Title: ARMC10 (Armadillo repeat containing 10), Chlorocebus sabaeus

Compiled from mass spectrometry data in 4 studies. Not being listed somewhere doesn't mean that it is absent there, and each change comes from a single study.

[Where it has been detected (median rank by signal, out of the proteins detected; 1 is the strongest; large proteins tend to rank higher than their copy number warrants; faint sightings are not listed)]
Vero E6 cells; no. 2300 of 5100 (2 studies, 2300 to 2400)
Vero E6 cells (Chlorocebus sabaeus with Severe acute respiratory syndrome coronavirus 2); no. 2300 of 4400 (3 studies, 2000 to 2900)
COS-7 cells; no. 3700 of 7900 (1 study)